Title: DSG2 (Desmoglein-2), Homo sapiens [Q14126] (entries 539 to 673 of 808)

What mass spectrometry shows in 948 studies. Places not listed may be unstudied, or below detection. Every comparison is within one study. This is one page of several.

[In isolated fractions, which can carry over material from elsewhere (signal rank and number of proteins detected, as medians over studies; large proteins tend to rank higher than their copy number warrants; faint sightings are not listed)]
• Kelly cells, culture medium; rank 180 of 690 (1 study)
• keratinocytes, culture medium; rank 250 of 1200 (1 study)
• DOK cells, migrasomes; rank 350 of 2300 (1 study)
• HEK293 cells, Sarkosyl-soluble fraction; rank 440 of 3300 (1 study)
• HT-29 cells, extracellular vesicles; rank 370 of 2300 (1 study)
• glioblastoma cells, culture medium; rank 370 of 2300 (1 study)
• HEK293 cells, mitochondria; rank 440 of 3100 (6 studies, 350 to 1100)
• HEK293 cells, chromatin; rank 530 of 4500 (1 study)
• MCF-7 cells, extracellular vesicles; rank 370 of 2000 (1 study)
• iPSC-derived cardiac fibroblast matrix, decellularized extracellular matrix; rank 630 of 5700 (1 study)
• blood serum, depleted of abundant proteins; rank 280 of 1100 (2 studies, 260 to 300)
• lung cancer cell lines, culture medium; rank 560 of 4100 (1 study)
• ARPE-19 cells, early endosomes; rank 440 of 2600 (1 study)
• SK-BR-3 cells, membranes; rank 440 of 2500 (1 study)
• MRC-5 cells, membranes; rank 470 of 2800 (1 study)
• Jurkat cells, extracellular vesicles; rank 650 of 4600 (1 study)
• cardiac progenitor cells, extracellular vesicles; rank 360 of 1300 (1 study)
• MDA-MB-231 cells, extracellular vesicles; rank 420 of 1800 (5 studies, 180 to 580)
• cancer-associated fibroblasts, culture medium; rank 660 of 4100 (1 study)
• COLO 205 cells, extracellular vesicles; rank 470 of 2100 (1 study)
• MDA-MB-231 cells, culture medium; rank 540 of 2700 (3 studies, 500 to 570)
• HCT116 cells, extracellular vesicles; rank 450 of 1800 (1 study)
• H1299 cells, nuclear inclusions; rank 630 of 3300 (1 study)
• Caco-2 cells, culture medium; rank 510 of 2200 (1 study)
• liver, RIPA-insoluble fraction; rank 430 of 1600 (1 study)
• MDA-MB-468 cells, culture medium; rank 550 of 2400 (1 study)
• HEK293F cells, nucleus; rank 800 of 5100 (1 study)
• breast cancer cell lines, culture medium; rank 430 of 1500 (1 study)
• trophectoderm stem cells, nanovesicles; rank 520 of 2100 (1 study)
• HEK293 cells, polysome fractions 11-20; rank 560 of 2300 (1 study)
• HCT116 cells, nucleus; rank 700 of 3500 (3 studies, 590 to 720)
• K562 cells, lysosomal insoluble fraction; rank 730 of 3600 (1 study)
• U2OS cells, chromatin; rank 760 of 3600 (2 studies, 650 to 880)
• HEK293T cells, REEP5-positive ER membrane vesicles; rank 780 of 3700 (1 study)
• MCF-12F cells, mitochondria; rank 620 of 2100 (1 study)
• HEK293T cells, microsomes; rank 1100 of 6400 (1 study)
• amniotic fluid, extracellular vesicles; rank 890 of 4100 (2 studies, 630 to 1100)
• HEK293 cells, nucleoplasm; rank 900 of 3700 (2 studies, 620 to 1200)
• N/TERT keratinocytes, cell surface; rank 800 of 2800 (1 study)
• neuroblastoma xenograft, plasma membrane; rank 1000 of 4400 (1 study)
• K562 cells, lysosomes; rank 930 of 3700 (1 study)
• MDA-MB-231 cells, membranes; rank 1000 of 4300 (1 study)
• PC-3 cells, membranes; rank 1100 of 4600 (1 study)
• SW480 cells, culture medium; rank 1400 of 5100 (1 study)
• LAPC-4 cells, extracellular vesicles; rank 1400 of 5600 (1 study)

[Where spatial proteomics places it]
• plasma membrane; U2OS cells, Flp-In 293 cells, MRC-5 cells, HFFF2 cells, fibroblasts, HCC827 cells, NCI-H322 cells, HEK293 cells, SGBS preadipocytes, THP-1 cells, CFBE41o- cells, A549 cells

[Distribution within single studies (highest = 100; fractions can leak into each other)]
• upper aerodigestive tract cancer cell lines 100, esophagus cancer cell lines 95, endometrium cancer cell lines 86, prostate cancer cell lines 82, down to soft tissue cancer cell lines 6
• fractions of HEK293 cells: plasma membrane 100, crude membranes 56, whole 11, cytosol 1
• HCC70 cells 100, HCC1954 cells 48, HCC1937 cells 43, HCC1187 cells 43, down to BT-549 cells 21
• HCC38 cells 100, HCC1143 cells 81, SUM149PT cells 54, T47D cells 38, down to MDA-MB-157 cells 21
• HCC2157 cells 100, HCC1599 cells 99, HCC1937 cells 82, MDA-MB-468 cells 59, down to SUM185PE cells 37
• induced pluripotent stem cells 100, embryoid bodies 29, foreskin fibroblasts 12
• induced pluripotent stem cells 100, HT-29 cells 98, RKO cells 31
• embryonic stem cells 100, embryoid bodies 84, foreskin fibroblasts 53
• embryoid bodies 100, embryonic stem cells 57, foreskin fibroblasts 34
• REH cells cell surface 100, EBV B lymphoblastoid cells cell surface 11, SEM cells cell surface 11, RS4;11 cells cell surface 1, down to BEL-1 cells cell surface 1
• KG-1a cells 100, SKM-1 cells 78, SD-1 cells 71, THP-1 cells 54, down to SET-2 cells 34
• MHH-CALL-2 cells 100, NALM-16 cells 61, REH cells 61, A3 cells 55, down to COG-LL-394h cells 4
• KYSE-270 cells 100, SU.86.86 cells 58, TT cells 5, COR-L24 cells 5
• Caco-2 cells membranes 100, PNT2 cells membranes 41, SK-BR-3 cells membranes 17
• MKN cells 100, HFE cells 14, NUGC cells 8
• fractions of trophectoderm stem cells: extracellular vesicles 100, nanovesicles 17, whole 15
• CAL-33 cells 100, HEK293T cells 51, Jurkat cells 5, SK-N-AS cells 5
• HCT116 cells 100, HEK293T cells 68, RPE1 cells 64, U2OS cells 22
• HepG2 cells 100, HuH-6 cells 96, Hep3B cells 85, HLE cells 81, down to PLC/PRF/5 cells 4
• A431 cells 100, LPS141 cells 37, NCI-H1975 cells 31, MCF7 cells 27, down to NCI-H2030 cells 6
• AsPC-1 cells 100, Panc 10.05 cells 58, HPAC cells 50, SW1990 cells 48, down to MIA PaCa-2 cells 1
• A549 cells 100, LNCaP cells 52, MCF7 cells 47, HEK293 cells 35, down to Jurkat cells 4
• HepG2 cells 100, Huh-6 cells 96, Hep3B cells 85, HLE cells 81, down to PLC/PRF/5 cells 4
• NCI-H1975 cells culture medium 100, NCI-H1437 cells culture medium 72, NCI-H23 cells culture medium 24
• JHOC-5 cells 100, SK-OV-3 cells 68, NIH:OVCAR-3 cells 57, CaOV3 cells 53, down to OVSAHO cells 14
• K562 cells 100, NOMO-1 cells 57, MOLM-16 cells 47
• MCF10A cells 100, MDA-MB-231 cells 36, BT-549 cells 1
• fractions of HEK293T cells: REEP5-positive ER membrane vesicles 100, microsomes 90, whole 46
• fractions of MDA-MB-231 cells: small extracellular vesicles 100, blebbisomes 53, motile vesicles 32, large extracellular vesicles 31

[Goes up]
• human A375 melanoma cells; auranofin vs untreated control: 3.1× (n=3)
• BRAF-inhibitor-resistant human A375R melanoma cells selected with PLX4032 vs human A375 melanoma cells; BRAF-inhibitor-resistant A375R vs parental A375, both DMSO-treated: 1.5× (n=4)
• primary normal human bronchial epithelial cells (NHBE) grown in culture; SARS-CoV infection vs mock, both vehicle-treated: 1.6× (n=6)
• primary normal human bronchial epithelial cells (NHBE) grown in culture; SARS-CoV-2 infection vs mock, both vehicle-treated: 2.4× (n=6)
• engineered cardiac microtissues from human embryonic stem cell-derived cardiomyocytes and fibroblasts; hESC-macrophage engraftment vs no macrophages, day 14: 1.6× (n=9)
• human clear cell renal cell carcinoma (ccRCC) cell line cells; STBD1 siRNA knockdown vs control siRNA: 1.6× (n=3)
• cultured human cells; STM METTL3 inhibitor vs DMSO: 1.3× (n=4)
• embryoid bodies differentiated from human HS980 embryonic stem cells vs human HS980 embryonic stem cells; embryoid body differentiation vs undifferentiated stem cells: 1.7× (n=3)
• esophageal biopsies from humans; Barrett's esophagus vs normal esophagus: 3.8× (n=5)
• microdissected parenchymal regions of pancreas from pancreatic ductal adenocarcinoma patients; neoplastic parenchyma vs histologically healthy acinar parenchyma: 1.9× (n=9)
• human HCT116 colorectal cancer cells; BRG1 knockout after 8 months vs early time point: 1.6× (n=2)
• human HCT116 colorectal cancer cells; CSC-enriched spheroids in serum-free 3D culture vs adherent parental cells in serum-containing medium: 1.7× (n=3)
• lysosomes purified from human HEK293T cells; LYSET knockout vs wild type: 2.2× (n=3)
• human induced pluripotent stem cells undergoing hepatogenic differentiation; day 12 of hepatogenic differentiation vs day 0 undifferentiated: 1.8× (n=4)
• human HFE145 gastric epithelial cells; IQGAP1 knockout vs parental: 2.7× (n=4)
• human HT-29 colorectal adenocarcinoma cells; 50 µM mitragynine (24 h) vs DMSO vehicle: 2.7× (n=5)
• human induced pluripotent stem cells 201B7 vs human dermal fibroblasts HDF1388 in culture; iPSC 201B7 vs parental dermal fibroblasts: 29× (n=3)
• human induced pluripotent stem cells differentiated into keratinocytes in culture; day 17 of differentiation vs day 0: 2.4× (n=5)
• human Ff-I01 iPSCs differentiated into hepatocyte-like cells in 2D culture; day 4 of differentiation vs day 0 iPSCs: 1.8× (n=2)
• human Ff-I01 iPSCs differentiated into hepatocyte-like cells in 2D culture; day 7 of differentiation vs day 0 iPSCs: 3.1× (n=3)
• human Ff-I01 iPSCs differentiated into hepatocyte-like cells in 2D culture; day 9 of differentiation vs day 0 iPSCs: 4.1× (n=3)
• human Ff-I01 iPSCs differentiated into hepatocyte-like cells in 2D culture; day 11 of differentiation vs day 0 iPSCs: 3.1× (n=3); this study has 3 more such comparisons
• human K562 leukemia cells; CDS2 knockout vs control sgRNA: 3.4× (n=4)
• lysosomes isolated by Lyso-IP from human K562 CRISPRi cells (total lysosomal extract); ATP6V1E1 knockdown vs non-targeting control: 2.9× (n=3)
• human KGN granulosa tumor cells; PUM2 siRNA vs non-targeting siRNA: 1.6× (n=3)
• lung tissue of non-small cell lung cancer patients; lung tumor vs normal tumor-adjacent tissue: 1.5× (n=25)
• membrane proteins from human lung adenocarcinoma cell lines; CL1-5 cell line vs CL1-0 cell line: 6.3× (n=3)
• early-stage non-small cell lung cancer tumours; squamous cell carcinoma vs adenocarcinoma: 1.5× (n=32)
• primary non-small cell lung tumours from patients; squamous cell carcinoma vs adenocarcinoma: 3.1× (n=24)
• human MCF7 breast cancer cells; tamoxifen-resistant (TAMR) vs parental, both serum-starved and unstimulated: 1.6× (n=3)
• human MDA-MB-231 breast cancer cells; palbociclib (7 days) vs DMSO, in serum-containing medium: 1.8× (n=2)
• human MDA-MB-231 breast cancer cells; palbociclib (7 days) vs DMSO, serum-free medium for the last 24 h: 1.3× (n=3)
• human MDA-MB-231 triple-negative breast cancer cells; radioresistant vs parental (radiosensitive): 2.1× (n=3)
• human MHH-ES-1 Ewing sarcoma cells with doxycycline-inducible EWSR1-FLI1 shRNA; doxycycline-induced EWSR1-FLI1 knockdown vs untreated: 1.9× (n=3)
• human OCI-Ly18 diffuse large B cell lymphoma cells; EZH2 inhibitor vs DMSO: 6.4× (n=4)
• human PANC-1 pancreatic cancer cells; RMC-7977 (168 h) vs DMSO: 1.7× (n=3)
• formalin-fixed paraffin-embedded pancreas tissue from people; pancreatic ductal adenocarcinoma vs normal: 3.5× (n=9)
• human pancreatic ductal adenocarcinoma cells; sotorasib plus JWJ-01-306 vs sotorasib alone (5 days): 1.6× (n=3)
• pancreatic cells differentiated in vitro from human embryonic stem cell line HUES8; day 59 duct-like organoids vs day 13 pancreatic progenitors: 1.5× (n=3)
• human induced pluripotent stem cell-derived retinal pigment epithelium monolayers; 48 h after enzymatic dissociation vs undissociated monolayer: 1.3× (n=3)
• human SUM159 breast cancer cells; MZ1-resistant vs parental: 1.9× (n=4)
• human TC-32 Ewing sarcoma cells with doxycycline-inducible EWSR1-FLI1 shRNA; doxycycline-induced EWSR1-FLI1 knockdown vs untreated: 1.9× (n=3)
• human naive pluripotent stem cells differentiated in 2D culture toward trophectoderm; 2% DMSO vs N2B27 medium without DMSO: 2.2×
• urine of people in living kidney transplantation; recipients 4 weeks after transplantation vs donors before transplantation: 2.2× (n=23)
• tissue-engineered human veins; reconditioning with whole blood vs decellularized: 1.7× (n=15)

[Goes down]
• human 22Rv1 prostate cancer cells; PeS-9 (4 µM, 48 h) vs DMSO vehicle: 2.2× (n=3)
• human 22Rv1 prostate cancer cells vs human RWPE-1 benign prostate epithelial cells; 22Rv1 prostate cancer cells vs benign RWPE-1 cells, both in MEM: 1.7× (n=3)
• albumin-depleted amniotic fluid from pregnant women; about 31-33 weeks vs about 20 weeks of gestation: 1.5× (n=7)
• blood plasma fractions of elderly patients after depletion of abundant proteins; activated platelet-rich plasma vs platelet-poor plasma: 1.6× (n=32)
• primary normal human bronchial epithelial cells (NHBE) grown in culture; DZNep vs vehicle, SARS-CoV infected: 1.6× (n=6)
• primary normal human bronchial epithelial cells (NHBE) grown in culture; DZNep vs vehicle, SARS-CoV-2 infected: 1.6× (n=6)
• human BT-549 breast cancer cells vs human MCF-10A breast epithelial cells; BT-549 triple-negative breast cancer cells vs non-tumorigenic MCF-10A cells: 180× (n=9)
• 10-week cortical organoids differentiated from human induced pluripotent stem cells vs human induced pluripotent stem cells (UCLiOO017-A-1 line); cortical organoids (IDMA medium) vs undifferentiated iPSCs: quantified only in iPSC (n=3)
• conditioned medium of human H1299 leader subpopulation cells vs conditioned medium of human H1299 follower subpopulation cells; leader vs follower subpopulation: 11× (n=4)
• embryoid bodies differentiated from human hi12 iPSCs vs human hi12 induced pluripotent stem cells; embryoid bodies vs iPSCs: 3.5× (n=3)
• laser-microdissected epithelial cells from human fallopian tube lesions and high-grade serous carcinoma; invasive carcinoma vs FOXJ1-negative epithelium: 1.7× (n=6)
• human HEK293T cells; MG132 vs DMSO in cysteine-free medium: 1.6× (n=4)
• hepatic progenitor cells (day 9 of differentiation) derived from human embryonic stem cells; HNF4A SUMO consensus motif mutant (K365R, D367A) vs wild type, at day 9: quantified only in Day 9 WT (n=4)
• human HepG2 hepatoma cells; acetaminophen plus interleukin-6 vs interleukin-6 alone: 1.8× (n=3)
• human HepG2 hepatoma cells; diclofenac plus interleukin-6 vs interleukin-6 alone: 1.6× (n=3)